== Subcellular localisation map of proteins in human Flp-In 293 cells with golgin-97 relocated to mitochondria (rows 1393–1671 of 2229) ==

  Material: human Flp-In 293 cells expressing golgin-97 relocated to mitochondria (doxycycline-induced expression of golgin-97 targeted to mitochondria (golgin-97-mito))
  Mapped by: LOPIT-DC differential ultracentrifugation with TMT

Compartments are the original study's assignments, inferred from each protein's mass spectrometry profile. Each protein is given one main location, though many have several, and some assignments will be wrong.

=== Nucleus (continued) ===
Gene	Protein	Note
AURKB	Aurora kinase B	
BAP1	Ubiquitin carboxyl-terminal hydrolase BAP1	
BCAS2	Pre-mRNA-splicing factor SPF27	
BCL9	B-cell CLL/lymphoma 9 protein	
BLM	RecQ-like DNA helicase BLM	
BMS1	Ribosome biogenesis protein BMS1 homolog	
BOP1	Ribosome biogenesis protein BOP1	
BRAP	BRCA1-associated protein	annotated in UniProt as cytoplasm
BRCA1	Breast cancer type 1 susceptibility protein	
BRIP1	Fanconi anemia group J protein	
BRIX1	Ribosome biogenesis protein BRX1 homolog	
BTBD8	BTB/POZ domain-containing protein 8	
BUD13	BUD13 homolog	
BUD23	18S rRNA (guanine-N(7))-methyltransferase	
BUD31	Protein BUD31 homolog	
C18orf21	UPF0711 protein C18orf21	
C19orf47	Uncharacterized protein C19orf47	
C1orf174	UPF0688 protein C1orf174	
C2orf49	Ashwin	
C8orf33	UPF0488 protein C8orf33	
C9orf78	Splicing factor C9orf78	
CAAP1	Caspase activity and apoptosis inhibitor 1	
CACTIN	Splicing factor Cactin	
CAMSAP3	Calmodulin-regulated spectrin-associated protein 3	annotated in UniProt as cytoplasm and cytoskeleton
CBLL1	E3 ubiquitin-protein ligase Hakai	
CCAR1	Cell division cycle and apoptosis regulator protein 1	annotated in UniProt as cytoplasm and perinuclear region
CCDC12	Coiled-coil domain-containing protein 12	
CCDC137	Coiled-coil domain-containing protein 137	
CCDC59	Thyroid transcription factor 1-associated protein 26	
CCDC86	Coiled-coil domain-containing protein 86	
CCDC9	Coiled-coil domain-containing protein 9	
CCNA2	Cyclin-A2	
CCNB1	G2/mitotic-specific cyclin-B1	
CCNC	Cyclin-C	
CCNH	Cyclin-H	
CCNK	Cyclin-K	
CDC40	Pre-mRNA-processing factor 17	
CDK12	Cyclin-dependent kinase 12	
CDK13	Cyclin-dependent kinase 13	
CDK8	Cyclin-dependent kinase 8	
CDKN2AIP	CDKN2A-interacting protein	
CDKN2AIPNL	CDKN2AIP N-terminal-like protein	
CDT1	DNA replication factor Cdt1	
CEBPZ	CCAAT/enhancer-binding protein zeta	
CELF1	CUGBP Elav-like family member 1	
CELF2	CUGBP Elav-like family member 2	
CENPQ	Centromere protein Q	
CENPU	Centromere protein U	
CFAP20	Cilia- and flagella-associated protein 20	
CHD6	Chromodomain-helicase-DNA-binding protein 6	
CHTF18	Chromosome transmission fidelity protein 18 homolog	
CIZ1	Cip1-interacting zinc finger protein	
CLASRP	CLK4-associating serine/arginine rich protein	
CLK3	Dual specificity protein kinase CLK3	
CLP1	Polyribonucleotide 5'-hydroxyl-kinase Clp1	
CMTR1	Cap-specific mRNA (nucleoside-2'-O-)-methyltransferase 1	
CPAP	Centrosomal P4.1-associated protein	annotated in UniProt as cytoplasm and cytoskeleton
CPSF2	Cleavage and polyadenylation specificity factor subunit 2	
CPSF4	Cleavage and polyadenylation specificity factor subunit 4	
CREBBP	CREB-binding protein	
CRNKL1	Crooked neck-like protein 1	
CSTF1	Cleavage stimulation factor subunit 1	
CSTF2	Cleavage stimulation factor subunit 2	
CSTF2T	Cleavage stimulation factor subunit 2 tau variant	
CSTF3	Cleavage stimulation factor subunit 3	
CTNNBL1	Beta-catenin-like protein 1	
CUTC	Copper homeostasis protein cutC homolog	
CWC15	Spliceosome-associated protein CWC15 homolog	
CWC22	Pre-mRNA-splicing factor CWC22 homolog	
CWC25	Pre-mRNA-splicing factor CWC25 homolog	
CWF19L2	CWF19-like protein 2	
CXXC1	CXXC-type zinc finger protein 1	
DAZAP1	DAZ-associated protein 1	
DCAF13	DDB1- and CUL4-associated factor 13	
DCUN1D5	DCN1-like protein 5	
DDX10	Probable ATP-dependent RNA helicase DDX10	
DDX18	ATP-dependent RNA helicase DDX18	
DDX21	Nucleolar RNA helicase 2	
DDX24	ATP-dependent RNA helicase DDX24	
DDX27	Probable ATP-dependent RNA helicase DDX27	
DDX31	ATP-dependent DNA helicase DDX31	
DDX39A	ATP-dependent RNA helicase DDX39A	
DDX42	ATP-dependent RNA helicase DDX42	
DDX47	Probable ATP-dependent RNA helicase DDX47	
DDX49	Probable ATP-dependent RNA helicase DDX49	
DDX50	ATP-dependent RNA helicase DDX50	
DDX51	ATP-dependent RNA helicase DDX51	
DDX52	Probable ATP-dependent RNA helicase DDX52	
DDX54	ATP-dependent RNA helicase DDX54	
DDX55	ATP-dependent RNA helicase DDX55	
DDX56	Probable ATP-dependent RNA helicase DDX56	
DDX59	Probable ATP-dependent RNA helicase DDX59	
DENND5B	DENN domain-containing protein 5B	annotated in UniProt as membrane
DENR	Density-regulated protein	annotated in UniProt as cytoplasm
DHX16	Pre-mRNA-splicing factor ATP-dependent RNA helicase DHX16	
DHX33	ATP-dependent RNA helicase DHX33	
DHX34	Probable ATP-dependent RNA helicase DHX34	
DHX35	Probable ATP-dependent RNA helicase DHX35	
DHX37	Probable ATP-dependent RNA helicase DHX37	
DHX38	Pre-mRNA-splicing factor ATP-dependent RNA helicase PRP16	
DHX40	Probable ATP-dependent RNA helicase DHX40	
DHX8	ATP-dependent RNA helicase DHX8	
DIS3	Exosome complex exonuclease RRP44	
DNAJC17	DnaJ homolog subfamily C member 17	
DNAJC8	DnaJ homolog subfamily C member 8	
DNTTIP2	Deoxynucleotidyltransferase terminal-interacting protein 2	
DROSHA	Ribonuclease 3	
DTL	Denticleless protein homolog	
DYNLL2	Dynein light chain 2, cytoplasmic	annotated in UniProt as cytoplasm and cytoskeleton
EAF1	ELL-associated factor 1	
EBF3	Transcription factor COE3	
ELL	RNA polymerase II elongation factor ELL	
ELOA	Elongin-A	
EME1	Structure-specific endonuclease subunit EME1	
EMG1	Ribosomal RNA small subunit methyltransferase NEP1	
ENGASE	Cytosolic endo-beta-N-acetylglucosaminidase	annotated in UniProt as cytoplasm and cytosol
ENOX2	Ecto-NOX disulfide-thiol exchanger 2	annotated in UniProt as cell membrane and secreted
EP300	Histone acetyltransferase p300	
ERCC1	DNA excision repair protein ERCC-1	
ERCC2	General transcription and DNA repair factor IIH helicase subunit XPD	
ERCC3	General transcription and DNA repair factor IIH helicase/translocase subunit XPB	
ERCC4	DNA repair endonuclease XPF	
ERCC5	DNA excision repair protein ERCC-5	
ERCC6	DNA excision repair protein ERCC-6	
ERI1	3'-5' exoribonuclease 1	
ERI3	ERI1 exoribonuclease 3	
ESCO2	N-acetyltransferase ESCO2	
ESF1	ESF1 homolog	
ESS2	Splicing factor ESS-2 homolog	
EXO1	Exonuclease 1	
EXOSC1	Exosome complex component CSL4	
EXOSC10	Exosome complex component 10	
EXOSC2	Exosome complex component RRP4	
EXOSC3	Exosome complex component RRP40	
EXOSC4	Exosome complex component RRP41	
EXOSC5	Exosome complex component RRP46	
EXOSC7	Exosome complex component RRP42	
EXOSC9	Exosome complex component RRP45	
FAM111B	Serine protease FAM111B	
FAM76A	Protein FAM76A	
FANCI	Fanconi anemia group I protein	
FBL	rRNA 2'-O-methyltransferase fibrillarin	
FBXL18	F-box/LRR-repeat protein 18	
FBXO11	F-box only protein 11	
FBXO28	F-box only protein 28	
FCF1	rRNA-processing protein FCF1 homolog	
FRA10AC1	Protein FRA10AC1	
FSAF1	40S small subunit processome assembly factor 1	
FSD1	Fibronectin type III and SPRY domain-containing protein 1	
FTSJ3	pre-rRNA 2'-O-ribose RNA methyltransferase FTSJ3	
FUBP1	Far upstream element-binding protein 1	
FUBP3	Far upstream element-binding protein 3	
FYTTD1	UAP56-interacting factor	
GNL2	Nucleolar GTP-binding protein 2	
GNPNAT1	Glucosamine 6-phosphate N-acetyltransferase	annotated in UniProt as Golgi and endosome membrane
GPKOW	G-patch domain and KOW motifs-containing protein	
GRWD1	Glutamate-rich WD repeat-containing protein 1	
GSE1	Genetic suppressor element 1	
GTF2E2	Transcription initiation factor IIE subunit beta	
GTF2F1	General transcription factor IIF subunit 1	
GTF2H1	General transcription factor IIH subunit 1	
GTF2H2	General transcription factor IIH subunit 2	
GTF2H3	General transcription factor IIH subunit 3	
GTF2H4	General transcription factor IIH subunit 4	
GTF3C1	General transcription factor 3C polypeptide 1	
GTF3C3	General transcription factor 3C polypeptide 3	
GTF3C4	General transcription factor 3C polypeptide 4	
GTF3C5	General transcription factor 3C polypeptide 5	
GTPBP4	GTP-binding protein 4	
GTSE1	G2 and S phase-expressed protein 1	annotated in UniProt as cytoplasm and cytoskeleton
HAUS2	HAUS augmin-like complex subunit 2	annotated in UniProt as cytoplasm and cytoskeleton
HAUS3	HAUS augmin-like complex subunit 3	annotated in UniProt as cytoplasm and cytoskeleton
HAUS6	HAUS augmin-like complex subunit 6	annotated in UniProt as cytoplasm and cytoskeleton
HAUS7	HAUS augmin-like complex subunit 7	annotated in UniProt as cytoplasm and cytoskeleton
HBS1L	HBS1-like protein	annotated in UniProt as cytoplasm
HDAC3	Histone deacetylase 3	
HEATR1	HEAT repeat-containing protein 1	
HELLS	Lymphoid-specific helicase	
HMG20A	High mobility group protein 20A	
HNRNPA0	Heterogeneous nuclear ribonucleoprotein A0	
HNRNPC	Heterogeneous nuclear ribonucleoproteins C1/C2	
HNRNPDL	Heterogeneous nuclear ribonucleoprotein D-like	
HNRNPM	Heterogeneous nuclear ribonucleoprotein M	
ICE1	Little elongation complex subunit 1	
ICE2	Little elongation complex subunit 2	
IFRD2	Interferon-related developmental regulator 2	
IK	Protein Red	
ILKAP	Integrin-linked kinase-associated serine/threonine phosphatase 2C	annotated in UniProt as cytoplasm
IMP3	U3 small nucleolar ribonucleoprotein protein IMP3	
IMP4	U3 small nucleolar ribonucleoprotein protein IMP4	
INTS1	Integrator complex subunit 1	
INTS11	Integrator complex subunit 11	
INTS13	Integrator complex subunit 13	
INTS14	Integrator complex subunit 14	
INTS2	Integrator complex subunit 2	
INTS3	Integrator complex subunit 3	
INTS5	Integrator complex subunit 5	
INTS7	Integrator complex subunit 7	
INTS8	Integrator complex subunit 8	
INTS9	Integrator complex subunit 9	
IRF2BP1	Interferon regulatory factor 2-binding protein 1	
IRF2BP2	Interferon regulatory factor 2-binding protein 2	
IRF2BPL	Probable E3 ubiquitin-protein ligase IRF2BPL	
ISG20L2	Interferon-stimulated 20 kDa exonuclease-like 2	
ISY1	Pre-mRNA-splicing factor ISY1 homolog	
JMJD1C	Probable JmjC domain-containing histone demethylation protein 2C	
KANSL3	KAT8 regulatory NSL complex subunit 3	
KAT8	Histone acetyltransferase KAT8	
KATNA1	Katanin p60 ATPase-containing subunit A1	annotated in UniProt as cytoplasm and midbody
KDM1A	Lysine-specific histone demethylase 1A	
KDM3A	Lysine-specific demethylase 3A	
KDM3B	Lysine-specific demethylase 3B	
KHDC4	KH homology domain-containing protein 4	
KHDRBS3	KH domain-containing, RNA-binding, signal transduction-associated protein 3	
KIF18A	Kinesin-like protein KIF18A	
KIF20A	Kinesin-like protein KIF20A	annotated in UniProt as Golgi and cytoplasm
KIF2A	Kinesin-like protein KIF2A	annotated in UniProt as cytoplasm and cytoskeleton
KIF2C	Kinesin-like protein KIF2C	
KIN	DNA/RNA-binding protein KIN17	
KLHL7	Kelch-like protein 7	
KNOP1	Lysine-rich nucleolar protein 1	
KNSTRN	Small kinetochore-associated protein	
KRI1	Protein KRI1 homolog	
KRR1	KRR1 small subunit processome component homolog	
LAS1L	Ribosomal biogenesis protein LAS1L	
LDB1	LIM domain-binding protein 1	
LENG1	Leukocyte receptor cluster member 1	
LENG8	Leukocyte receptor cluster member 8	
LSM11	U7 snRNA-associated Sm-like protein LSm11	
LSM2	U6 snRNA-associated Sm-like protein LSm2	
MAGOHB	Protein mago nashi homolog 2	
MAK16	Protein MAK16 homolog	
MAPT	Microtubule-associated protein tau	annotated in UniProt as cytoplasm and cytosol
MBNL1	Muscleblind-like protein 1	
MCM10	Protein MCM10 homolog	
MCM3AP	Germinal-center associated nuclear protein	
MCTS1	Malignant T-cell-amplified sequence 1	annotated in UniProt as cytoplasm
MDN1	Midasin	
MED1	Mediator of RNA polymerase II transcription subunit 1	
MED10	Mediator of RNA polymerase II transcription subunit 10	
MED12	Mediator of RNA polymerase II transcription subunit 12	
MED14	Mediator of RNA polymerase II transcription subunit 14	
MED15	Mediator of RNA polymerase II transcription subunit 15	
MED16	Mediator of RNA polymerase II transcription subunit 16	
MED17	Mediator of RNA polymerase II transcription subunit 17	
MED20	Mediator of RNA polymerase II transcription subunit 20	
MED21	Mediator of RNA polymerase II transcription subunit 21	
MED23	Mediator of RNA polymerase II transcription subunit 23	
MED24	Mediator of RNA polymerase II transcription subunit 24	
MED27	Mediator of RNA polymerase II transcription subunit 27	
MED28	Mediator of RNA polymerase II transcription subunit 28	
MED29	Mediator of RNA polymerase II transcription subunit 29	
MED30	Mediator of RNA polymerase II transcription subunit 30	
MED4	Mediator of RNA polymerase II transcription subunit 4	
MED8	Mediator of RNA polymerase II transcription subunit 8	
METTL18	Histidine protein methyltransferase 1 homolog	
MIS12	Protein MIS12 homolog	
MKRN2	E3 ubiquitin-protein ligase makorin-2	
MORC2	ATPase MORC2	
MORC4	MORC family CW-type zinc finger protein 4	
MORF4L2	Mortality factor 4-like protein 2	
MPHOSPH10	U3 small nucleolar ribonucleoprotein protein MPP10	
MPHOSPH6	M-phase phosphoprotein 6	
MRE11	Double-strand break repair protein MRE11	
MRFAP1	MORF4 family-associated protein 1	
MTREX	Exosome RNA helicase MTR4	
MYEF2	Myelin expression factor 2	
NABP2	SOSS complex subunit B1	
NAT10	RNA cytidine acetyltransferase	
NCAPD3	Condensin-2 complex subunit D3	
NCAPG2	Condensin-2 complex subunit G2	
NCAPH2	Condensin-2 complex subunit H2	
NCBP1	Nuclear cap-binding protein subunit 1	
NCBP2	Nuclear cap-binding protein subunit 2	
NCBP3	Nuclear cap-binding protein subunit 3	
NCOR1	Nuclear receptor corepressor 1	
NCOR2	Nuclear receptor corepressor 2	
NEPRO	Nucleolus and neural progenitor protein	
NFKBIL1	NF-kappa-B inhibitor-like protein 1	